# Sus scrofa KARS (Lysine--tRNA ligase)

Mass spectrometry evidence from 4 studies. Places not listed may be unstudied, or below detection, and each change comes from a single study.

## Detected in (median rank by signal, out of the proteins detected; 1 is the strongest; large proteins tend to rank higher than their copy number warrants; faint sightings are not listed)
granulosa cells	#370 of 4300 (1 study)
cecum	#500 of 3500 (1 study)
peripheral blood mononuclear cells	#520 of 2800 (1 study)
jejunum	#590 of 3500 (1 study)
right ventricle	#760 of 5000 (1 study)
left atrium	#790 of 5200 (1 study)
duodenum	#650 of 3500 (1 study)
right atrium	#860 of 5200 (1 study)
left ventricle	#870 of 5000 (1 study)
proximal colon	#750 of 3500 (1 study)
distal colon	#750 of 3200 (1 study)
ileum	#820 of 3300 (1 study)
stomach pylorus	#880 of 3000 (1 study)
stomach fundus	#810 of 2400 (1 study)